# Mus musculus Epha4 – Ephrin type-A receptor 4

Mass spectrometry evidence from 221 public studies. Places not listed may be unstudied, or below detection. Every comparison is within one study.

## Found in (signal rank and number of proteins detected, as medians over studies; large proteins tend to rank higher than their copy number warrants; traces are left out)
- pelvis  no. 98 of 6100 (1 study)
- forearm bone  no. 120 of 6400 (1 study)
- cerebrospinal fluid  no. 220 of 1100 (7 studies, 160 to 330)
- amniotic fluid  no. 160 of 530 (1 study)
- dentate gyrus  no. 720 of 3800 (2 studies, 530 to 920)
- caudate putamen  no. 460 of 1500 (1 study)
- prefrontal cortex  no. 1000 of 5600 (4 studies, 840 to 1600)
- striatum  no. 1000 of 5200 (8 studies, middle half 880 to 1700)
- hippocampus  no. 1000 of 4200 (41 studies, middle half 810 to 1400)
- blood plasma  no. 790 of 2400 (1 study)
- corpus callosum  no. 1200 of 5100 (2 studies, 1100 to 1200)
- medial prefrontal cortex  no. 810 of 2400 (1 study)
- hippocampal CA pyramidal cell layer  no. 1000 of 3800 (1 study)
- cortex  no. 1200 of 4200 (3 studies, 1000 to 1700)
- posterior presomitic mesoderm  no. 1700 of 7400 (1 study)
- frontal cortex  no. 1400 of 5400 (2 studies, 1300 to 1600)
- cortico-hippocampal neurons  no. 1200 of 3800 (1 study)
- hippocampal neurons  no. 1700 of 7300 (2 studies, 1100 to 2300)
- embryonic cerebral cortex  no. 1600 of 6200 (2 studies, 1400 to 1800)
- brain  no. 1600 of 5400 (37 studies, middle half 1100 to 2200)
- cerebral cortex  no. 1500 of 4800 (14 studies, middle half 1100 to 1900)
- neocortex  no. 1600 of 5100 (1 study)
- dentate gyrus granule cell layer  no. 1400 of 3700 (1 study)
- anterior presomitic mesoderm  no. 2000 of 7500 (1 study)
- thalamus  no. 2200 of 8800 (1 study)
- podocytes  no. 2100 of 7400 (1 study)
- KP-1 cells  no. 1600 of 3600 (1 study)
- nucleus accumbens  no. 1100 of 1600 (3 studies, 750 to 2100)
- cultured hippocampal neurons  no. 1800 of 4400 (1 study)
- nucleus pulposus  no. 1800 of 4300 (1 study)
- hippocampal slice culture  no. 1200 of 1800 (1 study)
- KPK cells  no. 1700 of 3700 (1 study)
- embryo head  no. 2500 of 7400 (1 study)
- somites  no. 2600 of 7500 (1 study)
- tail tendon  no. 1500 of 2300 (1 study)
- cortical neurons (Mus musculus with West Nile virus)  no. 2200 of 4800 (1 study)
- mixed forebrain culture  no. 1900 of 3300 (1 study)
- left atrium  no. 2400 of 5300 (2 studies, 2100 to 2800)
- muscle  no. 2000 of 3500 (1 study)
- embryonic stem cells  no. 2800 of 5900 (12 studies, middle half 2400 to 3200)
- hypothalamus  no. 3000 of 6700 (4 studies, 2800 to 4200)
- cardiomyocytes  no. 2800 of 5800 (2 studies, 2400 to 3200)
- right atrium  no. 2800 of 5500 (2 studies, 2200 to 3300)
- cortical neurons  no. 2800 of 5500 (6 studies, 880 to 3700)
- forebrain excitatory neurons  no. 2600 of 4700 (1 study)
- retina  no. 3100 of 6100 (5 studies, 1700 to 3900)
- heart left ventricle  no. 2900 of 5100 (2 studies, 2600 to 3100)
- pancreatic cancer cells  no. 3500 of 7100 (1 study)
- NIH-3T3 cells  no. 3100 of 5700 (1 study)
- iKras PDAC cells  no. 3000 of 5100 (1 study)
- blood myeloid cells  no. 3300 of 6000 (1 study)
- liver  no. 4400 of 11000 (1 study)
- heart  no. 3600 of 5900 (3 studies, 3000 to 3800)
- left ventricle  no. 3400 of 5100 (2 studies)
- skin fibroblasts  no. 3700 of 5400 (1 study)
- kidney  no. 5200 of 11000 (1 study)
- head  no. 3800 of 5800 (1 study)
- lung adenocarcinoma cells  no. 3800 of 5500 (1 study)
- primary neurons  no. 4900 of 9200 (1 study)
- embryo  no. 3900 of 5700 (1 study)
- pluripotent stem cells  no. 4400 of 7000 (1 study)
- small cell lung cancer cells  no. 4000 of 5700 (1 study)
- brain endothelial cells  no. 4800 of 7200 (1 study)

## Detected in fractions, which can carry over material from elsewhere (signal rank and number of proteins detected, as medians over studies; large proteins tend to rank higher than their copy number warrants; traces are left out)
- embryonic stem cells, cell surface  no. 42 of 1000 (1 study)
- pancreatic cancer cells, cell surface  no. 48 of 590 (1 study)
- hippocampus, synaptic membranes  no. 180 of 2900 (1 study)
- forebrain, integral membranes  no. 160 of 1900 (1 study)
- cultured cancer cell lines, extracellular vesicles  no. 190 of 1400 (1 study)
- brain, membranes  no. 360 of 3900 (3 studies, 270 to 570)
- hippocampus, FACS-sorted mossy fiber synaptosomes  no. 310 of 2400 (1 study)
- prefrontal cortex, synaptic membranes  no. 410 of 3100 (1 study)
- cerebral cortex, synaptoneurosomes  no. 770 of 8600 (1 study)
- striatum synaptosomes, synaptosomes  no. 470 of 2500 (1 study)
- hippocampus, autophagic vesicles  no. 450 of 1800 (1 study)
- neocortex, polysomes  no. 470 of 2000 (1 study)
- brain, extracellular vesicles  no. 580 of 2900 (2 studies, 470 to 680)
- hippocampus, synaptosomes  no. 760 of 4800 (5 studies, 450 to 1300)
- cerebral cortex, synaptosomes  no. 880 of 6400 (2 studies, 530 to 1200)
- neocortex, 80S ribosomes  no. 570 of 2200 (1 study)
- 8661 pancreatic cancer cells, culture medium  no. 620 of 2600 (1 study)
- hippocampus, P2 membrane fraction  no. 680 of 2900 (1 study)
- dermal microvascular endothelial cells, extracellular vesicles  no. 760 of 3300 (1 study)
- brain, synaptoneurosomes  no. 900 of 4300 (1 study)
- striatum, synaptic membranes  no. 730 of 2700 (2 studies, 670 to 790)
- cortical neuron neurites, neurites  no. 1100 of 4500 (1 study)
- striatum, synaptosomes  no. 2000 of 7800 (1 study)
- hippocampus, cytosol  no. 2000 of 7800 (1 study)
- cerebral cortex, cytosol  no. 2100 of 8200 (1 study)

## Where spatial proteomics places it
- plasma membrane  cortical neurons, E14TG2a cells

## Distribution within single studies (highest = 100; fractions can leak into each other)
- left atrium 100, right atrium 97, left ventricle 21, right ventricle 14
- hippocampus 100, cerebral cortex 73, cerebellum 15
- brain 100, liver 37, kidney 27
- brain 100, stomach 15, lung 15, large intestine 13
- posterior presomitic mesoderm 100, anterior presomitic mesoderm 79, somites 44
- hippocampus 100, frontal cortex 79, septum 62, striatum 40, down to cerebellum 9
- fractions of 4T1 cells: small extracellular vesicles 100, motile vesicles 36, blebbisomes 14, large extracellular vesicles 5

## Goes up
- 24 h starvation vs untreated, in cultured Kras-driven mouse cancer cells (PMXS vector control line): 1.3x (n=3)
- wild-type C. rodentium-attached cells (6 dpi) vs uninfected, in EpCAM+ colonic epithelial cells sorted from distal colon of C57BL/6 mice: 1.5x (n=3)
- CRM12 C. rodentium-attached cells (6 dpi) vs uninfected, in EpCAM+ colonic epithelial cells sorted from distal colon of C57BL/6 mice: 1.7x (n=3)
- 2i + LIF medium vs serum + LIF medium, in 46C mouse embryonic stem cells: 2.3x (n=2)
- epiblast-like cells (48 h differentiation) vs naive embryonic stem cells, both wild type, in epiblast-like cells differentiated for 48 h from mouse J1 embryonic stem cells vs naive mouse J1 embryonic stem cells cultured in 2i/LIF: 2.1x (n=3)
- Elp3 knockout vs control, both with 50 nM rapamycin, in mouse EPP2 pancreatic cancer cells with doxycycline-induced Cas9: 1.7x (n=5)
- 50 nM rapamycin (40 h) vs DMSO in Ctu1 knockout cells, in mouse EPP2 pancreatic cancer cells with doxycycline-induced Cas9: 1.8x (n=5)
- 50 nM rapamycin (40 h) vs DMSO in Elp3 knockout cells, in mouse EPP2 pancreatic cancer cells with doxycycline-induced Cas9: 1.8x (n=5)
- Slc33a1 knockout with empty vector vs Slc33a1 cDNA add-back, in Slc33a1 knockout KPK mouse lung cancer cells: 1.4x (n=3)
- osmotic stress (sucrose 450 mosm/L, 24 h) vs control medium, both mock transfected, in mouse embryonic fibroblast (MEF) cells: 6.5x (n=5)
- osmotic stress (sucrose 450 mosm/L, 24 h) vs control medium, both Bpgm knockdown, in mouse embryonic fibroblast (MEF) cells: 6.9x (n=5)
- APP NL-G-F knock-in vs wild type, 12 months old, in CD11b-positive microglia isolated from cerebrum of mice: quantified only in APP-KI 12 mo (n=3)
- iRhom1 knockout vs wild type, in secretome of primary mouse neurons in culture: 2.5x (n=6)
- cligosiban vs vehicle gel, both with imiquimod, in back skin of adult mice: 1.6x (n=6)
- anti-IL-17RA antibody vs vehicle gel, both with imiquimod, in back skin of adult mice: 1.6x (n=6)

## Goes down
- day 17 vs day 15, in amniotic fluid of mouse fetuses: 6x (n=3)
- day 17 vs day 11, in amniotic fluid of mouse fetuses: 3.4x (n=3)
- 18 months vs 3 months of age, A30P transgenic, in cerebrospinal fluid of mice: 1.6x (n=6)
- C. rodentium-attached vs non-attached cells, wild-type infection at 6 dpi, in EpCAM+ colonic epithelial cells sorted from distal colon of C57BL/6 mice: 1.8x (n=3)
- C. rodentium-attached vs non-attached cells, CRM12 infection at 6 dpi, in EpCAM+ colonic epithelial cells sorted from distal colon of C57BL/6 mice: 1.7x (n=3)
- 24 h of epiblast-like cell induction vs untreated, in mouse embryonic stem cells (E14TG2a) differentiated towards epiblast-like cells: 1.7x (n=4)
- 48 h of epiblast-like cell induction vs untreated, in mouse embryonic stem cells (E14TG2a) differentiated towards epiblast-like cells: quantified only in 0 min (n=4)
- CHIR99021 only (PD0325901 withdrawn) for 3 days vs 2iL, in mouse E14Tg2a embryonic stem cells: quantified only in 2iL control (n=3)
- 48 h vs 0 h, in mouse embryonic stem cell-derived gastruloids: 2.7x (n=3)
- 96 h vs 0 h, in mouse embryonic stem cell-derived gastruloids: 2x (n=3)
- heterozygous Chchd10 mutant knock-in vs wild type, in heart tissue of mice: 2.1x (n=4)
- Rbm20 P635L knock-in vs wild type, in NP-40 soluble fraction of left ventricles of 14-17 week old mice: 1.3x (n=6)
- Foxn1 overexpression vs GFP control, both in normoxia, in cultured mouse keratinocytes co-cultured with dermal fibroblasts: 1.6x
- BB94 vs DMSO, in conditioned medium of cultured pancreatic cancer cells derived from KPCP mouse tumors: 7.6x (n=3)
- Pkp2 conditional knockout vs control, in right ventricle of mice: 1.4x (n=5)
- imiquimod with vehicle gel vs vehicle gel only, in back skin of adult mice: 1.5x (n=6)
- old (20 months) vs young (3 months), in ventricular septum of male C57BL/6J mice: 1.5x (n=5)

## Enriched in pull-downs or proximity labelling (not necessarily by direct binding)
- astrocyte TurboID endfoot pull-down vs tdTomato control pull-down, both LPS-injected, in streptavidin pull-downs of biotinylated proteins from isolated cortical blood vessels of adult mice with astrocyte-specific AAV expression: quantified only in TurboID LPS (n=3)

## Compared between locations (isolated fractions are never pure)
- MoVes vs small EVs, in extracellular vesicles from mouse 4T1 breast cancer cells: 2.3x lower (n=3)
- isolated brain endothelial cells vs full brain tissue, in Mus musculus: 36x lower (n=4)
- cerebellum vs hippocampus, males, in Mus musculus synaptic membranes: 7.7x lower (n=4)
- cerebellum vs frontal cortex, in Mus musculus: 8.5x lower (n=8)
- cranial vs spinal motor neurons, both untreated at 0 h, in Mus musculus: 2x lower (n=2)
- kidney vs brain, in Mus musculus: 3.8x lower (n=2)
- left atrium vs left ventricle, in heart tissue of mice: 4.3x higher (n=3)
- liver vs brain, in Mus musculus: 2.7x lower (n=2)
- right atrium vs right ventricle, in heart tissue of mice: 7x higher (n=3)
- somites vs anterior PSM at timepoint 2, in Mus musculus: 1.7x lower (n=4)

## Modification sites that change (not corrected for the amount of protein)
- S887 phosphorylation (Q03137): pilocarpine-induced status epilepticus vs mock treatment, both 4 h after, diazepam given to both, in hippocampus of adult male C57BL/6N mice: 1.5x lower (n=4)
- Y596 phosphotyrosine (Q03137): Fgfr2 lacking exon 18 vs full-length Fgfr2, in mouse NMuMG mammary epithelial cells stably expressing the indicated construct: 1.7x lower (n=3)
- Y602 phosphotyrosine (Q03137): Fgfr2 lacking exon 18 vs full-length Fgfr2, in mouse NMuMG mammary epithelial cells stably expressing the indicated construct: 2.9x lower (n=3)
- Y779 phosphorylation (Q03137): pilocarpine-induced status epilepticus vs mock treatment, both 24 h after, diazepam given to both, in hippocampus of adult male C57BL/6N mice: 1.7x higher (n=4)
- Y779 phosphotyrosine (Q03137): Fgfr2 lacking exon 18 vs full-length Fgfr2, in mouse NMuMG mammary epithelial cells stably expressing the indicated construct: 2.5x lower (n=3)
- Y798 phosphotyrosine (Q03137): Fgfr2 lacking exon 18 vs full-length Fgfr2, in mouse NMuMG mammary epithelial cells stably expressing the indicated construct: 1.7x higher (n=3)